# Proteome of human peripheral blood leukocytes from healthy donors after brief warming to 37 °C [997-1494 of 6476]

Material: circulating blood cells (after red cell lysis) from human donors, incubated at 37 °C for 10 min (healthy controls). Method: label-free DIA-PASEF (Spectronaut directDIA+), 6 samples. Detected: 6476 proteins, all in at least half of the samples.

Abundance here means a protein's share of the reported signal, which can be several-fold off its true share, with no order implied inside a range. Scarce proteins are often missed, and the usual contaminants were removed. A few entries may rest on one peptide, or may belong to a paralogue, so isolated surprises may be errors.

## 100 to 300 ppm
- CD14 [P08571]
- CHP1 [Q99653]
- CNP [P09543]
- CSE1L [P55060]
- CTSH [P09668]
- CYTH1 [K7ENQ8]
- DYNLL1 [P63167]
- EIF3A [Q14152]
- EIF3B [P55884]
- EIF6 [P56537]
- EML4 [Q9HC35]
- EPB42 [P16452]
- FAM107B [Q9H098]
- FCER1G [P30273]
- FYB1 [O15117]
- GFUS [Q13630]
- GPX4 [P36969]
- H3-7 [Q5TEC6]
- HAGH [Q16775]
- HLA-DRB1 [P01911]
- LAMTOR1 [Q6IAA8]
- LNPK [Q9C0E8]
- LRRC59 [Q96AG4]
- LSM6 [P62312]
- MOB4 [Q9Y3A3]
- OSGEP [Q9NPF4]
- PARP1 [P09874]
- PON1 [P27169]
- PREX1 [Q8TCU6]
- PRKCB [P05771]
- RAB35 [Q15286]
- RAD23A [P54725]
- RECQL [P46063]
- REEP5 [Q00765]
- RPL13 [P26373]
- RPL24 [P83731]
- RPLP1 [P05386]
- RPS15A [P62244]
- RPS27 [P42677]
- SELP [P16109]
- SF3A1 [Q15459]
- SH3GL1 [Q99961]
- SORL1 [Q92673]
- SPARC [P09486]
- SPCS1 [A0A5F9YFS9]
- SPRYD4 [Q8WW59]
- SRC [P12931]
- STAT1 [P42224]
- TAOK3 [Q9H2K8]
- TMED10 [P49755]
- TMED9 [Q9BVK6]
- UCHL3 [P15374]
- UQCRFS1 [P47985]
- VTA1 [Q9NP79]

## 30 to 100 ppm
- Cofactor required for Sp1 transcriptional activation subunit 6 (A0A1W2PRB8)
- AARS1 [P49588]
- ABI2 [Q9NYB9]
- ABRACL [Q9P1F3]
- ACAP2 [Q15057]
- ACAT2 [Q9BWD1]
- ACSL4 [O60488]
- ACTL6A [O96019]
- ADA [A0A8Q3SIA9]
- ADAR [P55265]
- ADD1 [P35611]
- ADGRE3 [Q9BY15]
- ADGRE5 [P48960]
- AGO1 [Q9UL18]
- AHSA1 [O95433]
- AIFM1 [O95831]
- AIP [O00170]
- AK1 [P00568]
- AKR1A1 [P14550]
- ALDH1A1 [P00352]
- ANKRD44 [A0A2R8Y7Y4]
- ANO10 [Q9NW15]
- AP1G2 [O75843]
- AP1S2 [P56377]
- AP2A2 [O94973]
- AP2M1 [Q96CW1]
- AP3D1 [A0A8V8TQW4]
- APAF1 [O14727]
- APCS [P02743]
- API5 [Q9BZZ5]
- ARAP2 [Q8WZ64]
- ARF6 [P62330]
- ARHGAP15 [Q53QZ3]
- ARHGEF2 [Q92974]
- ARHGEF6 [Q15052]
- ARHGEF7 [B1ALK7]
- ARL3 [P36405]
- ARRB1 [P49407]
- ARSB [P15848]
- ASAP1 [Q9ULH1]
- ASL [P04424]
- ATG3 [Q9NT62]
- ATP5F1C [P36542]
- ATP5ME [P56385]
- ATP5MF [P56134]
- ATP5PB [P24539]
- ATP6AP1 [Q15904]
- ATP6V0D1 [P61421]
- ATXN2L [Q8WWM7]
- BACC1 [Q8IXM2]
- BID [P55957]
- BPNT1 [O95861]
- BROX [Q5VW32]
- BRSK2 [A0A0C4DGH9]
- C3 [P01024]
- C5AR1 [P21730]
- CALD1 [E7EX44]
- CALU [O43852]
- CAMK2G [Q13555]
- CAPN2 [P17655]
- CARD16 [Q5EG05]
- CBL [P22681]
- CBR1 [P16152]
- CCDC88B [A6NC98]
- CCT7 [Q99832]
- CD177 [Q8N6Q3]
- CD36 [P16671]
- CD46 [P15529]
- CD48 [P09326]
- CD55 [P08174]
- CD59 [P13987]
- CDC5L [Q99459]
- CKAP4 [Q07065]
- CLIC4 [Q9Y696]
- CMPK1 [P30085]
- COPS2 [P61201]
- CPSF3 [Q9UKF6]
- CPSF6 [Q16630]
- CPT1A [P50416]
- CTSB [P07858]
- CTSC [P53634]
- CUL1 [Q13616]
- CUL3 [Q13618]
- CYB5B [O43169]
- CYC1 [P08574]
- DAZAP1 [Q96EP5]
- DCPS [Q96C86]
- DCTN1 [A0A7P0Z4C3]
- DCTN3 [O75935]
- DDX1 [Q92499]
- DDX3X [A0A0D9SF53]
- DDX46 [Q7L014]
- DEFA4 [P12838]
- DFFA [O00273]
- DNAJC13 [O75165]
- DNM1L [O00429]
- DNPEP [Q9ULA0]
- DOCK11 [Q5JSL3]
- DPYD [Q12882]
- DUSP8 [Q13202]
- S-phase kinase-associated protein 1 (E5RI56)
- ECHDC1 [Q9NTX5]
- EEA1 [Q15075]
- EFTUD2 [Q15029]
- EIF1AX [P47813]
- EIF2S1 [P05198]
- EIF2S2 [P20042]
- EIF2S3 [P41091]
- EIF3D [O15371]
- EIF3E [P60228]
- EIF3F [O00303]
- EIF3I [Q13347]
- EIF3J [O75822]
- EIF3K [Q9UBQ5]
- EIF4A2 [Q14240]
- EIF4B [P23588]
- EIF5 [P55010]
- EIF5A [P63241]
- EIF5B [O60841]
- EMD [P50402]
- EPRS1 [P07814]
- EPS15 [P42566]
- EPS15L1 [Q9UBC2]
- ERLIN1 [O75477]
- ERLIN2 [O94905]
- ETF1 [P62495]
- ETFA [P13804]
- EWSR1 [Q01844]
- F5 [P12259]
- FAM114A2 [Q9NRY5]
- FARSB [Q9NSD9]
- FBLL1 [A6NHQ2]
- FBP1 [P09467]
- FCGR3B [O75015]
- FEN1 [P39748]
- FFAR2 [O15552]
- FGD3 [Q5JSP0]
- FKBP3 [Q00688]
- FKBP5 [Q13451]
- FTL [P02792]
- GALK1 [P51570]
- GALNS [P34059]
- GAR1 [Q9NY12]
- GARS1 [P41250]
- GART [P22102]
- GATD3 [P0DPI2]
- GCLM [P48507]
- GGCT [O75223]
- GIT2 [Q14161]
- GMIP [Q9P107]
- GMPPA [Q96IJ6]
- GNA13 [Q14344]
- GNB3 [F5H100]
- GNB4 [Q9HAV0]
- GPR82 [Q96P67]
- GPS1 [Q13098]
- GRK3 [P35626]
- GRK6 [P43250]
- GSDMD [P57764]
- GSTM2 [P28161]
- GZMA [P12544]
- H6PD [O95479]
- HADH [Q16836]
- HBS1L [Q9Y450]
- HDAC2 [Q92769]
- HDHD5 [Q9BXW7]
- HEXA [P06865]
- HGS [A0A7I2V2D8]
- HIDE1 [A8MVS5]
- HNRNPF [P52597]
- HNRNPH3 [P31942]
- HNRNPUL1 [Q9BUJ2]
- HPCAL1 [P37235]
- HPSE [Q9Y251]
- HRAS [P01112]
- HSD17B10 [Q99714]
- HSD17B4 [P51659]
- HSPB1 [P04792]
- HYOU1 [Q9Y4L1]
- IARS1 [P41252]
- IDH3A [P50213]
- IGLC6/IGLC2/IGLC3 [P0CF74]
- IL18 [Q14116]
- IMMT [Q16891]
- IMPA2 [O14732]
- IPO5 [O00410]
- IPO7 [O95373]
- ISOC1 [Q96CN7]
- ITGA6 [A0A8C8KBL6]
- ITGAX [P20702]
- KARS1 [Q15046]
- LAMTOR3 [Q9UHA4]
- LANCL1 [O43813]
- LAP3 [P28838]
- LCP2 [Q13094]
- LGALSL [Q3ZCW2]
- LHPP [Q9H008]
- LMAN1 [P49257]
- LRRC25 [Q8N386]
- LRRC57 [Q8N9N7]
- LRRFIP2 [Q9Y608]
- LSM2 [Q9Y333]
- LUC7L2 [Q9Y383]
- LXN [Q9BS40]
- LYPLA2 [O95372]
- MAN2B1 [O00754]
- MAP1S [Q66K74]
- MAPKAPK3 [Q16644]
- MAPKAPK5 [Q8IW41]
- MAT2A [P31153]
- MAT2B [Q9NZL9]
- MATR3 [P43243]
- MCEMP1 [Q8IX19]
- MCU [Q8NE86]
- MIEN1 [Q9BRT3]
- MOGS [Q13724]
- MPDU1 [O75352]
- MPST [P25325]
- MT-ATP6 [P00846]
- MT-CO1 [P00395]
- MTA2 [O94776]
- MTPN [P58546]
- NAA15 [Q9BXJ9]
- NADSYN1 [Q6IA69]
- NAE1 [Q13564]
- NAP1L1 [B7Z9C2]
- NCALD [P61601]
- NCK1 [P16333]
- NCKAP1 [Q9Y2A7]
- NCSTN [Q92542]
- NDUFA4 [O00483]
- NDUFA9 [Q16795]
- NDUFV1 [P49821]
- NDUFV2 [P19404]
- NEDD8-MDP1 [E9PL57]
- NEK9 [Q8TD19]
- NFKB1 [P19838]
- NIPSNAP3A [Q9UFN0]
- NMI [Q13287]
- NOP58 [Q9Y2X3]
- NPIPB11 [E5RHQ5]
- NPLOC4 [A0A994J7H4]
- NUCB1 [Q02818]
- NUDC [Q9Y266]
- NUMA1 [Q14980]
- NUP93 [Q8N1F7]
- ORM2 [P19652]
- OSCAR [Q8IYS5]
- OSTC [Q9NRP0]
- PABPN1 [Q86U42]
- PAFAH1B2 [P68402]
- PAIP1 [Q9H074]
- PCNA [P12004]
- PCYOX1 [Q9UHG3]
- PDCD4 [Q53EL6]
- PDHA1 [P08559]
- PDLIM5 [Q96HC4]
- PECAM1 [P16284]
- PEX11B [O96011]
- PFAS [O15067]
- PFKFB4 [Q16877]
- PFKL [P17858]
- PFKP [Q01813]
- PIK3CD [O00329]
- PIK3R1 [P27986]
- PIP4K2B [A0A087WT35]
- PIP4P2 [Q8N4L2]
- PITPNA [Q00169]
- PKN1 [Q16512]
- PLCB2 [Q00722]
- PLSCR1 [O15162]
- PML [P29590]
- POR [P16435]
- PPA1 [Q15181]
- PPA2 [Q9H2U2]
- PPIF [P30405]
- PPIH [O43447]
- PPM1A [P35813]
- PPM1B [O75688]
- PPP2R2A [P63151]
- PPP6R1 [Q9UPN7]
- PPP6R3 [Q5H9R7]
- PRDX4 [Q13162]
- PRG3 [Q9Y2Y8]
- PRKACA [P17612]
- PRKCH [P24723]
- PRPF19 [Q9UMS4]
- PRPF40A [O75400]
- PRPF8 [Q6P2Q9]
- PRPS2 [P11908]
- PSMB8 [P28062]
- PSMB9 [P28065]
- PSMC4 [P43686]
- PSMC5 [P62195]
- PSMC6 [P62333]
- PSMD12 [O00232]
- PSMD2 [Q13200]
- PSMD3 [O43242]
- PSMD5 [Q16401]
- PSMD8 [P48556]
- PSMF1 [Q92530]
- PSPH [P78330]
- PTBP3 [O95758]
- PTGS1 [P23219]
- PTPRE [P23469]
- PTRHD1 [Q6GMV3]
- PTTG1IP [P53801]
- PURA [Q00577]
- PXN [P49023]
- QARS1 [P47897]
- QDPR [P09417]
- RAB10 [P61026]
- RAB3D [O95716]
- RAB44 [Q7Z6P3]
- RAB6B [Q9NRW1]
- RAB8B [Q92930]
- RABIF [P47224]
- RAC1 [P63000]
- RARS1 [P54136]
- RASAL3 [Q86YV0]
- RASGRP2 [Q7LDG7]
- RASSF2 [P50749]
- RBBP4 [Q09028]
- RBBP7 [Q16576]
- RBM39 [Q14498]
- RBP7 [Q96R05]
- RCSD1 [Q6JBY9]
- RGS19 [P49795]
- RIPOR2 [Q9Y4F9]
- RO60 [P10155]
- ROCK2 [O75116]
- RPL10 [P27635]
- RPL14 [P50914]
- RPL17 [P18621]
- RPL18A [Q02543]
- RPL26 [P61254]
- RPL27 [P61353]
- RPL28 [P46779]
- RPL30 [P62888]
- RPL34 [P49207]
- RPL5 [P46777]
- RPS10-NUDT3 [A0A1W2PQS6]
- RPS11 [P62280]
- RPS17 [P08708]
- RPS3A [P61247]
- RPS5 [P46782]
- RPS6KA3 [P51812]
- RUFY1 [Q96T51]
- SAFB [Q15424]
- SCCPDH [Q8NBX0]
- SCP2 [P22307]
- SDCBP [O00560]
- SEC22B [O75396]
- SEC24C [P53992]
- SEPHS1 [P49903]
- SERBP1 [Q8NC51]
- SERPINB8 [P50452]
- SERPINB9 [P50453]
- SFXN1 [Q9H9B4]
- SGSH [P51688]
- SIRPB1 [Q5TFQ8]
- SLC35A4 [L0R6Q1]
- SMARCC2 [Q8TAQ2]
- SMC3 [Q9UQE7]
- SMCHD1 [A6NHR9]
- SNRNP200 [O75643]
- SNRPB2 [P08579]
- SNRPE [P62304]
- SNRPF [P62306]
- SNX3 [O60493]
- SNX5 [Q9Y5X3]
- SPN [P16150]
- SRGN [P10124]
- SRP14 [P37108]
- SRPRB [Q9Y5M8]
- SSBP1 [Q04837]
- SSRP1 [Q08945]
- STBD1 [O95210]
- STIM1 [Q13586]
- STING1 [Q86WV6]
- STK26 [Q9P289]
- STRAP [Q9Y3F4]
- STRN [O43815]
- STT3B [Q8TCJ2]
- SUCLA2 [Q9P2R7]
- SUCLG2 [Q96I99]
- SUGT1 [Q9Y2Z0]
- SYNE1 [Q8NF91]
- SYNE2 [Q8WXH0]
- SYNGR2 [O43760]
- SYTL1 [Q8IYJ3]
- TACC3 [Q9Y6A5]
- TAP1 [Q03518]
- TAPBP [O15533]
- TARS1 [P26639]
- TCEA1 [P23193]
- TFAM [Q00059]
- TGFBRAP1 [Q8WUH2]
- THRAP3 [Q9Y2W1]
- TIA1 [P31483]
- TIMP2 [P16035]
- TKFC [Q3LXA3]
- TLR2 [O60603]
- TMEM258 [P61165]
- TMEM30A [Q9NV96]
- TMEM43 [Q9BTV4]
- TMSB10 [P63313]
- TMX4 [Q9H1E5]
- TNPO1 [Q92973]
- TOP2B [Q02880]
- TPP1 [O14773]
- TRAPPC3 [O43617]
- TREML1 [Q86YW5]
- TRIM21 [P19474]
- TRIM28 [Q13263]
- TSNAX [Q99598]
- TTC7B [Q86TV6]
- UBA5 [Q9GZZ9]
- UBE2D1/UBE2D4 [P51668]
- UBE2K [P61086]
- UBLCP1 [Q8WVY7]
- UBQLN1 [Q9UMX0]
- UFD1 [Q92890]
- UFM1 [P61960]
- UPP1 [Q16831]
- UQCRB [P14927]
- UQCRC2 [P22695]
- USO1 [O60763]
- USP7 [Q93009]
- USP9X [A0A994J4R6]
- VAMP2 [P63027]
- VAMP7 [P51809]
- VAPA [Q9P0L0]
- VARS1 [P26640]
- VNN1 [O95497]
- VPS26A [O75436]
- VPS26B [Q4G0F5]
- VPS33A [Q96AX1]
- VWF [P04275]
- WDFY1 [Q8IWB7]
- WDR44 [Q5JSH3]
- XPO7 [Q9UIA9]
- ZC3H11A [O75152]
- ZFP64 [Q9NTW7]